**Metaxin 2 (Mtx2), Rattus norvegicus**

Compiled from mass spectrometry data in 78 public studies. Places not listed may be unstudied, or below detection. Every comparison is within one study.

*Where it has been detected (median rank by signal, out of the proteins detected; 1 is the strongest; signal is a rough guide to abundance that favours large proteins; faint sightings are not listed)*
kidney tubules | #410 of 5900 (1 study)
atrial cardiomyocytes | #500 of 4400 (1 study)
heart left ventricle | #500 of 3300 (5 studies, 410 to 700)
left ventricle | #660 of 5400 (1 study)
heart | #550 of 3200 (10 studies, middle half 460 to 780)
glomerulus | #790 of 6200 (1 study)
spermatocytes | #740 of 4300 (1 study)
medial prefrontal cortex | #800 of 4500 (1 study)
right ventricle | #870 of 5300 (1 study)
spinal dorsal horn | #510 of 1700 (1 study)
spermatids | #880 of 4200 (1 study)
left atrium | #1100 of 5600 (1 study)
cochlea | #680 of 2000 (1 study)
cerebellum molecular layer | #1100 of 5100 (1 study)
right atrium | #1200 of 5700 (1 study)
cerebellar white matter | #1100 of 4900 (1 study)
cerebral cortex | #1000 of 3900 (1 study)
medial amygdala | #1100 of 4500 (1 study)
kidney | #1400 of 6200 (4 studies, 840 to 1500)
primitive heart tube | #1500 of 7100 (1 study)
nucleus accumbens | #1400 of 5900 (2 studies, 1100 to 1700)
NR8383 cells | #1400 of 6000 (1 study)
neocortex | #1100 of 3300 (1 study)
hippocampus | #1400 of 4400 (9 studies, middle half 1100 to 1500)
plantaris muscle | #720 of 1100 (1 study)
Sertoli cells | #1400 of 4400 (1 study)
testis | #1400 of 4400 (2 studies, 1400 to 1500)
brain | #1300 of 3300 (5 studies, 910 to 2500)
INS-1E cells | #2300 of 10000 (1 study)
bone marrow mesenchymal stromal cells | #2000 of 7300 (1 study)
RCS cells | #1400 of 3400 (1 study)
ovary | #1200 of 2400 (1 study)
primary hepatocytes | #1200 of 2200 (1 study)
heart primordium | #2100 of 7200 (1 study)
cardiomyocytes | #1600 of 4000 (3 studies, 1100 to 2000)
spinal cord | #2200 of 6700 (2 studies, 1900 to 2400)
cortical neurons | #1800 of 4700 (1 study)
liver | #1600 of 3600 (8 studies, middle half 1500 to 1800)
oligodendrocyte precursor cells | #1600 of 3400 (1 study)
cardiac fibroblasts | #1500 of 2800 (1 study)
trigeminal ganglion | #1900 of 4800 (1 study)
skeletal muscle | #1800 of 3400 (1 study)
cultured neuronal cells | #2600 of 6300 (1 study)
astrocytes | #2100 of 3700 (1 study)
submandibular gland | #2400 of 4700 (1 study)
INS-1 cells | #2600 of 5000 (1 study)
neurointermediate lobe of pituitary | #3200 of 7400 (2 studies, 2800 to 3500)
frontal cortex | #2900 of 5800 (2 studies, 2500 to 3200)
lung | #4200 of 7600 (2 studies, 2700 to 5600)

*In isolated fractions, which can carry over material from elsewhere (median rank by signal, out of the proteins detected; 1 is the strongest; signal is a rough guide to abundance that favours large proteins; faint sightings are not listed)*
INS-1E cells, nucleus | #500 of 9300 (1 study)
right ventricle, mitochondria | #480 of 2500 (1 study)
liver, microsomes | #920 of 5400 (1 study)
L6 myoblasts, membranes | #1100 of 6200 (1 study)
hippocampus, synaptoneurosomes | #1100 of 3800 (1 study)
INS-1E cells, membranes | #1900 of 9300 (1 study)
frontal cortex, synaptosomes | #1900 of 6700 (1 study)

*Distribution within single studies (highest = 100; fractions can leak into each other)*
left ventricle 100, right ventricle 61, left atrium 45, right atrium 38
kidney 100, testis 86, skeletal muscle 55, lung 32
fractions of INS-1E cells: nucleus 100, membranes 9, whole 8

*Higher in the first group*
angiotumoroids of primary rat breast tumor cells co-cultured with adipose-derived microvascular fragments in low-attachment culture vs spheroids of primary rat breast tumor cells grown in low-attachment culture; angiotumoroid (tumor cells plus microvascular fragments) vs tumor cell spheroid: 1.8x (n=4)

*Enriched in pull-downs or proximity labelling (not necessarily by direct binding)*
streptavidin pull-downs from adult rat cardiomyocytes expressing Cavβ2b-V5-APEX2, treated with biotin-phenol; biotinylated (+H2O2) vs non-activated (-H2O2) Cavβ2b-APEX2 pull-down: 2.3x (n=3)

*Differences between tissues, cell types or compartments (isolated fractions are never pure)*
femoral bone tissue of rats; defect callus with scaffold vs contralateral bone, non-diabetic rats, 21 days: 2.2x lower (n=4)
Rattus norvegicus INS-1E cells; nucleus vs total lysate: 11x higher (n=3)
Rattus norvegicus; tubules vs glomeruli, after ex vivo perifusion: 2.7x higher (n=3)
heart tissue of rats; left atrium vs left ventricle: 2.2x lower (n=3)
Rattus norvegicus; lung vs kidney: 3.3x lower (n=4)
heart tissue of rats; right atrium vs right ventricle: 1.6x lower (n=3)
Rattus norvegicus; leg muscle vs kidney: 1.7x lower (n=4)